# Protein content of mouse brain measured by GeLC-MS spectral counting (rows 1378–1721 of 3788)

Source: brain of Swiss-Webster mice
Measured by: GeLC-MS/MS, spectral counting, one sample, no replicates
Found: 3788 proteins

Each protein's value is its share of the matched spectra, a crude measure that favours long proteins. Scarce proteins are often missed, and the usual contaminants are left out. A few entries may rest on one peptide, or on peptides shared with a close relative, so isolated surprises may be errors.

rank	gene_name	protein_name	abundance (ppm)
1378	Ckmt2	Creatine kinase S-type, mitochondrial	160
1379	Pde1a	Dual specificity calcium/calmodulin-dependent 3',5'-cyclic nucleotide phosphodiesterase 1A	160
1380	Efr3b	Protein EFR3 homolog B	160
1381	2310022B05Rik	Uncharacterized protein C1orf198 homolog	160
1382	Exoc7	Exocyst complex component 7	160
1383	Hisppd2a	Hisppd2a protein	160
1384	Reep2	Receptor expression-enhancing protein 2	160
1385	Cd47	Leukocyte surface antigen CD47	160
1386	Rgs6	Regulator of G-protein signaling 6	160
1387	Rab35	Ras-related protein Rab-35	160
1388	Tmod2	Tropomodulin-2	160
1389	Vps16	Vacuolar protein sorting-associated protein 16 homolog	160
1390	Hcn1	Potassium/sodium hyperpolarization-activated cyclic nucleotide-gated channel 1	160
1391	Nefm	Neurofilament medium polypeptide	160
1392	Kbtbd11	Kelch repeat and BTB domain-containing protein 11	160
1393	LOC100048541	Thioredoxin-related transmembrane protein 2	160
1394	Acot11	Acyl-coenzyme A thioesterase 11	160
1395	Phpt1	14 kDa phosphohistidine phosphatase	160
1396	Gmfb	Glia maturation factor beta	160
1397	Gsk3b	Glycogen synthase kinase-3 beta	160
1398	Slc8a1	Sodium/calcium exchanger 1	160
1399	Trappc9	Trafficking protein particle complex subunit 9	160
1400	Gdpd1	Lysophospholipase D GDPD1	160
1401	Pdap1	28 kDa heat- and acid-stable phosphoprotein	160
1402	Sdr39u1	Epimerase family protein SDR39U1	160
1403	Prei4	Putative glycerophosphodiester phosphodiesterase 5	160
1404	Prodh	Proline dehydrogenase 1, mitochondrial	160
1405	Psmd14	26S proteasome non-ATPase regulatory subunit 14	160
1406	Isyna1	Inositol-3-phosphate synthase 1	160
1407	Rad23b	UV excision repair protein RAD23 homolog B	160
1408	Ttr	Transthyretin	160
1409	Pitpnb	Phosphatidylinositol transfer protein beta isoform	160
1410	Tnpo1	Transportin-1	160
1411	Syn3	Synapsin-3	160
1412	Tagln	Transgelin	160
1413	Gclc	Glutamate--cysteine ligase catalytic subunit	160
1414	Slc4a10	Sodium-driven chloride bicarbonate exchanger	160
1415	Narg1	NMDA receptor-regulated protein 1	160
1416	LOC100039355	Rps16 protein	160
1417	Pcdh9	Protocadherin 9	160
1418	LOC100048397	Ras-related protein Rap-1b	160
1419	Arpc3	Actin-related protein 2/3 complex subunit 3	160
1420	Sgta	Small glutamine-rich tetratricopeptide repeat-containing protein alpha	160
1421	Eftud1	Elongation factor Tu GTP-binding domain-containing protein 1	160
1422	Rab18	Ras-related protein Rab-18	160
1423	Bub3	Mitotic checkpoint protein BUB3	160
1424	Cox5a	Cytochrome c oxidase subunit 5A, mitochondrial	160
1425	Hnrpll	Heterogeneous nuclear ribonucleoprotein L-like	160
1426	Srprb	Signal recognition particle receptor subunit beta	160
1427	Nudc	Nuclear migration protein nudC	160
1428	Rps17	Small ribosomal subunit protein eS17	160
1429	Ddx6	Probable ATP-dependent RNA helicase DDX6	160
1430	Gstz1	Maleylacetoacetate isomerase	160
1431	Rdx	Radixin	160
1432	Cnn3	Calponin-3	160
1433	mCG_130059	60S ribosomal protein L22	160
1434	Farsa	Phenylalanine--tRNA ligase alpha subunit	160
1435	Ikbkap	Elongator complex protein 1	160
1436	LOC100045999	GTP-binding nuclear protein Ran	160
1437	Vps25	Vacuolar protein-sorting-associated protein 25	160
1438	Fubp1	Far upstream element-binding protein 1	160
1439	Ttc37	tetratricopeptide repeat domain 37	150
1440	Psme1	Proteasome activator complex subunit 1	150
1441	Snx3	Sorting nexin-3	150
1442	Bcat1	Branched-chain-amino-acid aminotransferase, cytosolic	150
1443	S100b	Protein S100-B	150
1444	Pddc1	Parkinson disease 7 domain-containing protein 1	150
1445	Ech1	Delta(3,5)-Delta(2,4)-dienoyl-CoA isomerase, mitochondrial	150
1446	Apba1	Amyloid-beta A4 precursor protein-binding family A member 1	150
1447	Abi2	Abl interactor 2	150
1448	Gm9816	similar to G protein pathway suppressor 1	150
1449	Dtna	Dystrobrevin alpha	150
1450	Bat2d	BAT2 domain containing 1	150
1451	Usp8	Ubiquitin carboxyl-terminal hydrolase 8	150
1452	Lrrc47	Leucine-rich repeat-containing protein 47	150
1453	Rab31	Ras-related protein Rab-31	150
1454	Hecw2	E3 ubiquitin-protein ligase HECW2	150
1455	Fsd1	Fibronectin type III and SPRY domain-containing protein 1	150
1456	LOC100045866	Transcription elongation factor B polypeptide 1	150
1457	Gnaz	Guanine nucleotide-binding protein G(z) subunit alpha	150
1458	Snx27	Sorting nexin-27	150
1459	2810405K02Rik	Uncharacterized protein C1orf93 homolog	150
1460	Acad8	Isobutyryl-CoA dehydrogenase, mitochondrial	150
1461	Nap1l1	Nucleosome assembly protein 1-like 1	150
1462	Ndrg1	Protein NDRG1	150
1463	Hdac4	Histone deacetylase 4	150
1464	Adprh	ADP-ribosylhydrolase ARH1	150
1465	Prkca	Protein kinase C alpha type	150
1466	Srp68	Signal recognition particle subunit SRP68	150
1467	Cab39l	Calcium-binding protein 39-like	150
1468	Osbpl1a	Oxysterol-binding protein-related protein 1	150
1469	Lnpep	Leucyl-cystinyl aminopeptidase	150
1470	Mllt4	Afadin	150
1471	Mcts1	Malignant T-cell-amplified sequence 1	150
1472	Gm11273	cytochrome c oxidase, subunit Vb	150
1473	Crkl	Crk-like protein	150
1474	Pacs2	Phosphofurin acidic cluster sorting protein 2	150
1475	Diras1	GTP-binding protein Di-Ras1	150
1476	Gsk3a	Glycogen synthase kinase-3 alpha	150
1477	Blvra	Biliverdin reductase A	150
1478	Arl3	ADP-ribosylation factor-like protein 3	150
1479	Grm3	Metabotropic glutamate receptor 3	150
1480	Grm5	Metabotropic glutamate receptor 5	150
1481	Nln	Neurolysin, mitochondrial	150
1482	Ciapin1	Anamorsin	150
1483	Sec14l2	SEC14-like protein 2	150
1484	1810034K20Rik	Magnesium-dependent phosphatase 1	150
1485	Arhgef11	Rho guanine nucleotide exchange factor (GEF) 11	150
1486	Hcn2	Potassium/sodium hyperpolarization-activated cyclic nucleotide-gated channel 2	150
1487	Tspan2	Tetraspanin-2	150
1488	Gm11223	similar to Pr22 isoform 1	150
1489	Marcksl1	MARCKS-related protein	150
1490	A830010M20Rik	Uncharacterized protein KIAA1107	150
1491	Rdh14	Retinol dehydrogenase 14	150
1492	Gnaq	Guanine nucleotide-binding protein G(q) subunit alpha	150
1493	Ppp1cb	Serine/threonine-protein phosphatase PP1-beta catalytic subunit	150
1494	Thnsl1	Threonine synthase-like 1	150
1495	Iscu	Iron-sulfur cluster assembly enzyme ISCU	150
1496	Cygb	Cytoglobin	150
1497	Ap1gbp1	AP1 subunit gamma-binding protein 1	150
1498	Ppm1h	Protein phosphatase 1H	150
1499	Vps45	Vacuolar protein sorting-associated protein 45	150
1500	Slc1a4	Neutral amino acid transporter A	150
1501	Ddef2	Arf-GAP with SH3 domain, ANK repeat and PH domain-containing protein 2	150
1502	Sos1	Son of sevenless homolog 1	150
1503	Nploc4	Nuclear protein localization protein 4 homolog	140
1504	Gaa	Lysosomal alpha-glucosidase	140
1505	Pdcd10	Programmed cell death protein 10	140
1506	Coasy	Bifunctional coenzyme A synthase	140
1507	Hmgcl	Hydroxymethylglutaryl-CoA lyase, mitochondrial	140
1508	Fhl1	Four and a half LIM domains protein 1	140
1509	Eif5b	Eukaryotic translation initiation factor 5B	140
1510	Necab1	N-terminal EF-hand calcium-binding protein 1	140
1511	Fech	Ferrochelatase, mitochondrial	140
1512	Gng12	Guanine nucleotide-binding protein G(I)/G(S)/G(O) subunit gamma-12	140
1513	Odz3	Teneurin-3	140
1514	Scg2	Secretogranin-2	140
1515	Csmd2	MKIAA1884 protein	140
1516	Scn2b	Sodium channel regulatory subunit beta-2	140
1517	Sphkap	A-kinase anchor protein SPHKAP	140
1518	Ctnna1	Catenin alpha-1	140
1519	Clta	Clathrin light chain A	140
1520	Brsk1	Serine/threonine-protein kinase BRSK1	140
1521	Bcl2l13	Bcl-2-like protein 13	140
1522	Nif3l1	NIF3-like protein 1	140
1523	Slc9a3r1	Na(+)/H(+) exchange regulatory cofactor NHE-RF1	140
1524	Nol3	Nucleolar protein 3	140
1525	Stam	Signal transducing adapter molecule 1	140
1526	1110067D22Rik	Galectin-related protein A	140
1527	Braf	Serine/threonine-protein kinase B-raf	140
1528	Psme3	Proteasome activator complex subunit 3	140
1529	2400001E08Rik	UPF0404 protein C11orf59 homolog	140
1530	Ctps	CTP synthase 1	140
1531	Ptgds	Prostaglandin-H2 D-isomerase	140
1532	Gm9769	Prostaglandin E synthase 3	140
1533	Acsf2	Medium-chain acyl-CoA ligase ACSF2, mitochondrial	140
1534	Clstn1	Calsyntenin-1	140
1535	Ocrl	Inositol polyphosphate 5-phosphatase OCRL	140
1536	Hpcal1	Hippocalcin-like protein 1	140
1537	Cttnbp2	Cortactin-binding protein 2	140
1538	Hspa12b	Heat shock 70 kDa protein 12B	140
1539	Araf	Serine/threonine-protein kinase A-Raf	140
1540	Gde1	Glycerophosphodiester phosphodiesterase 1	140
1541	Nfs1	Cysteine desulfurase	140
1542	Pdxdc1	Pyridoxal-dependent decarboxylase domain-containing protein 1	140
1543	Avl9	Late secretory pathway protein AVL9 homolog	140
1544	Mrpl12	Large ribosomal subunit protein bL12m	140
1545	Larp1	La-related protein 1	140
1546	Rplp0	Large ribosomal subunit protein uL10	140
1547	Sec24a	Protein transport protein Sec24A	140
1548	Iqgap2	Ras GTPase-activating-like protein IQGAP2	140
1549	Nedd4l	E3 ubiquitin-protein ligase NEDD4-like	140
1550	Nampt	Nicotinamide phosphoribosyltransferase	140
1551	Scyl2	SCY1-like protein 2	140
1552	Gbe1	1,4-alpha-glucan-branching enzyme	140
1553	Chordc1	Cysteine and histidine-rich domain-containing protein 1	140
1554	Rps3a	Small ribosomal subunit protein eS1	140
1555	Saps2	Serine/threonine-protein phosphatase 6 regulatory subunit 2	140
1556	Ndufb10	NADH dehydrogenase [ubiquinone] 1 beta subcomplex subunit 10	140
1557	Usp32	Ubiquitin carboxyl-terminal hydrolase 32	140
1558	Atp5k	ATP synthase subunit e, mitochondrial	140
1559	E430025E21Rik	Strumpellin	140
1560	Dlst	Dihydrolipoyllysine-residue succinyltransferase component of 2-oxoglutarate dehydrogenase complex, mitochondrial	140
1561	Uhrf1bp1l	UHRF1-binding protein 1-like	140
1562	Mut	Methylmalonyl-CoA mutase, mitochondrial	140
1563	Sbds	Ribosome maturation protein SBDS	140
1564	Ube4a	Ubiquitin conjugation factor E4 A	140
1565	Mark2	Serine/threonine-protein kinase MARK2	140
1566	Eif3i	Eukaryotic translation initiation factor 3 subunit I	140
1567	Ftl2	Ferritin light chain 2	140
1568	Pip4k2b	Phosphatidylinositol 5-phosphate 4-kinase type-2 beta	140
1569	Tmed10	Transmembrane emp24 domain-containing protein 10	130
1570	Pgam2	Phosphoglycerate mutase 2	130
1571	Camk1	Calcium/calmodulin-dependent protein kinase type 1	130
1572	Ndufb8	NADH dehydrogenase [ubiquinone] 1 beta subcomplex subunit 8, mitochondrial	130
1573	Pld3	5'-3' exonuclease PLD3	130
1574	Sri	Sorcin	130
1575	Pikfyve	1-phosphatidylinositol 3-phosphate 5-kinase	130
1576	Gnpda2	Glucosamine-6-phosphate deaminase 2	130
1577	Dguok	Deoxyguanosine kinase, mitochondrial	130
1578	Cdipt	CDP-diacylglycerol--inositol 3-phosphatidyltransferase	130
1579	Actr1b	Beta-centractin	130
1580	Rab4a	Ras-related protein Rab-4A	130
1581	Diap1	Protein diaphanous homolog 1	130
1582	Me2	NAD-dependent malic enzyme, mitochondrial	130
1583	Pdzd8	PDZ domain-containing protein 8	130
1584	Them4	Acyl-coenzyme A thioesterase THEM4	130
1585	Rab21	Ras-related protein Rab-21	130
1586	2310005E10Rik	aldo-keto reductase family 1, member B10	130
1587	Ntm	Neurotrimin	130
1588	Arl8b	ADP-ribosylation factor-like protein 8B	130
1589	Gabbr2	Gamma-aminobutyric acid type B receptor subunit 2	130
1590	Memo1	Protein MEMO1	130
1591	Myh14	Myosin-14	130
1592	Clic1	Chloride intracellular channel protein 1	130
1593	Mrps36	28S ribosomal protein S36, mitochondrial	130
1594	Atg7	Ubiquitin-like modifier-activating enzyme ATG7	130
1595	Prune	Protein prune homolog	130
1596	Cuta	Protein CutA	130
1597	Gabarapl2	Gamma-aminobutyric acid receptor-associated protein-like 2	130
1598	Tmem65	Transmembrane protein 65	130
1599	Ube2m	NEDD8-conjugating enzyme Ubc12	130
1600	Arl1	ADP-ribosylation factor-like protein 1	130
1601	Fbxl16	F-box/LRR-repeat protein 16	130
1602	Psmb3	Proteasome subunit beta type-3	130
1603	Mpp6	MAGUK p55 subfamily member 6	130
1604	Arid1a	AT-rich interactive domain-containing protein 1A	130
1605	Hapln1	Hyaluronan and proteoglycan link protein 1	130
1606	Papss1	Bifunctional 3'-phosphoadenosine 5'-phosphosulfate synthase 1	130
1607	Exoc1	Exocyst complex component 1	130
1608	Pgrmc2	Membrane-associated progesterone receptor component 2	130
1609	Rps2	Small ribosomal subunit protein uS5	130
1610	Exoc2	Exocyst complex component 2	130
1611	Slc17a6	Vesicular glutamate transporter 2	130
1612	Hdhd3	Haloacid dehalogenase-like hydrolase domain-containing protein 3	130
1613	Bcas3	BCAS3 microtubule associated cell migration factor	130
1614	Lcmt1	leucine carboxyl methyltransferase 1	130
1615	Aplp2	Amyloid beta precursor like protein 2	130
1616	Isoc1	Isochorismatase domain-containing protein 1	130
1617	Aacs	Acetoacetyl-CoA synthetase	130
1618	Atrn	Attractin	130
1619	Mtap1s	Microtubule-associated protein 1S	130
1620	LOC100044900	SUMO-conjugating enzyme UBC9	130
1621	Smcr8	Guanine nucleotide exchange protein SMCR8	130
1622	Ranbp2	E3 SUMO-protein ligase RanBP2	130
1623	Csnk2a2	Casein kinase II subunit alpha'	130
1624	Cacng8	Voltage-dependent calcium channel gamma-8 subunit	130
1625	Psmd9	26S proteasome non-ATPase regulatory subunit 9	130
1626	Psma8	Proteasome subunit alpha type-8	130
1627	Ndufb6	NADH dehydrogenase [ubiquinone] 1 beta subcomplex subunit 6	130
1628	Cops2	COP9 signalosome complex subunit 2	130
1629	Exog	Nuclease EXOG, mitochondrial	130
1630	Ndufs2	NADH dehydrogenase [ubiquinone] iron-sulfur protein 2, mitochondrial	130
1631	Eif3h	Eukaryotic translation initiation factor 3 subunit H	130
1632	Decr1	2,4-dienoyl-CoA reductase [(3E)-enoyl-CoA-producing], mitochondrial	130
1633	Tardbp	TAR DNA-binding protein 43	130
1634	Gtf3c1	General transcription factor 3C polypeptide 1	130
1635	Gm3531	Transcription factor BTF3	130
1636	Fryl	furry homolog-like isoform 1	130
1637	Elmo2	Engulfment and cell motility protein 2	130
1638	Matr3	Matrin-3	130
1639	Gdap1l1	Ganglioside-induced differentiation-associated protein 1-like 1	130
1640	Ccdc22	Coiled-coil domain-containing protein 22	130
1641	Vps8	Vacuolar protein sorting-associated protein 8 homolog	130
1642	Stk39	STE20/SPS1-related proline-alanine-rich protein kinase	130
1643	Dock7	Dedicator of cytokinesis protein 7	130
1644	A930041I02Rik	Protein SCAI	130
1645	Aldh18a1	Delta-1-pyrroline-5-carboxylate synthase	130
1646	Mff	Mitochondrial fission factor	130
1647	Anxa2	Annexin A2	130
1648	Anapc1	Anaphase-promoting complex subunit 1	130
1649	Acadsb	Short/branched chain specific acyl-CoA dehydrogenase, mitochondrial	130
1650	Sel1l	Protein sel-1 homolog 1	130
1651	Denr	Density-regulated protein	130
1652	Clybl	Citramalyl-CoA lyase, mitochondrial	130
1653	Numa1	Nuclear mitotic apparatus protein 1	130
1654	Pef1	Peflin	130
1655	Trappc3	Trafficking protein particle complex subunit 3	120
1656	Hnrnph2	Heterogeneous nuclear ribonucleoprotein H2	120
1657	Psme2	Proteasome activator complex subunit 2	120
1658	Dcun1d1	DCN1-like protein 1	120
1659	Cryl1	Lambda-crystallin homolog	120
1660	Camk2g	Calcium/calmodulin-dependent protein kinase type II subunit gamma	120
1661	Lrpap1	Alpha-2-macroglobulin receptor-associated protein	120
1662	Rdh11	Retinol dehydrogenase 11	120
1663	Arfip2	Arfaptin-2	120
1664	Hnrnpa1	Heterogeneous nuclear ribonucleoprotein A1	120
1665	Gmpr	GMP reductase 1	120
1666	Phka1	Phosphorylase b kinase regulatory subunit alpha, skeletal muscle isoform	120
1667	Usp19	Ubiquitin carboxyl-terminal hydrolase 19	120
1668	Rsu1	Ras suppressor protein 1	120
1669	Map3k5	Mitogen-activated protein kinase kinase kinase 5	120
1670	Glrx	Glutaredoxin-1	120
1671	Tarsl2	Probable threonyl-tRNA synthetase 2, cytoplasmic	120
1672	Tppp3	Tubulin polymerization-promoting protein family member 3	120
1673	Rab9	Ras-related protein Rab-9A	120
1674	1700037H04Rik	UPF0687 protein C20orf27 homolog	120
1675	Mblac2	Acyl-coenzyme A thioesterase MBLAC2	120
1676	Scn1a	Sodium channel protein type 1 subunit alpha	120
1677	Ndufa12	NADH dehydrogenase [ubiquinone] 1 alpha subcomplex subunit 12	120
1678	Ahcyl2	Putative adenosylhomocysteinase 3	120
1679	Hdgfrp3	Hepatoma-derived growth factor-related protein 3	120
1680	H2-Ke6	Estradiol 17-beta-dehydrogenase 8	120
1681	Itm2b	Integral membrane protein 2B	120
1682	Rlbp1l1	Retinaldehyde-binding protein 1-like protein 1	120
1683	Atp6v1f	V-type proton ATPase subunit F	120
1684	Th	Tyrosine 3-monooxygenase	120
1685	Bod1l	Biorientation of chromosomes in cell division protein 1-like 1	120
1686	Mark1	Serine/threonine-protein kinase MARK1	120
1687	Dnaja1	DnaJ homolog subfamily A member 1	120
1688	Ndufc2	NADH dehydrogenase [ubiquinone] 1 subunit C2	120
1689	Ap3m2	AP-3 complex subunit mu-2	120
1690	Suclg2	Succinate--CoA ligase [GDP-forming] subunit beta, mitochondrial	120
1691	Anxa3	Annexin A3	120
1692	Tmem163	Transmembrane protein 163	120
1693	Aatk	Serine/threonine-protein kinase LMTK1	120
1694	Atg2a	Autophagy-related protein 2 homolog A	120
1695	Pa2g4	Proliferation-associated protein 2G4	120
1696	Gga3	ADP-ribosylation factor-binding protein GGA3	120
1697	Gpx1	Glutathione peroxidase 1	120
1698	Mosc2	MOSC domain-containing protein 2, mitochondrial	120
1699	4930402E16Rik	Pyruvate dehydrogenase phosphatase regulatory subunit, mitochondrial	120
1700	Map4k4	Mitogen-activated protein kinase kinase kinase kinase 4	120
1701	Fam164a	UPF0418 protein FAM164A	120
1702	Rasgrp2	RAS guanyl-releasing protein 2	120
1703	Ndufb9	NADH dehydrogenase [ubiquinone] 1 beta subcomplex subunit 9	120
1704	Fam40a	Protein FAM40A	120
1705	Arhgdib	Rho GDP-dissociation inhibitor 2	120
1706	Eif2s3x	Eukaryotic translation initiation factor 2 subunit 3, X-linked	120
1707	Hcfc1	Host cell factor 1	120
1708	Prrt2	Proline-rich transmembrane protein 2	120
1709	D17Wsu104e	UPF0556 protein C19orf10 homolog	120
1710	Cisd2	CDGSH iron-sulfur domain-containing protein 2	120
1711	Tcerg1	Transcription elongation regulator 1	120
1712	Ppt1	Palmitoyl-protein thioesterase 1	120
1713	Gm6563	Nuclear protein Hcc-1	120
1714	Prps1	Ribose-phosphate pyrophosphokinase 1	120
1715	Trappc4	Trafficking protein particle complex subunit 4	120
1716	Fga	Fibrinogen alpha chain	120
1717	Eif6	Eukaryotic translation initiation factor 6	120
1718	Apob	Apolipoprotein B-100	120
1719	Hpx	Hemopexin	120
1720	Ndufb5	NADH dehydrogenase [ubiquinone] 1 beta subcomplex subunit 5, mitochondrial	120
1721	Hnmt	Histamine N-methyltransferase	120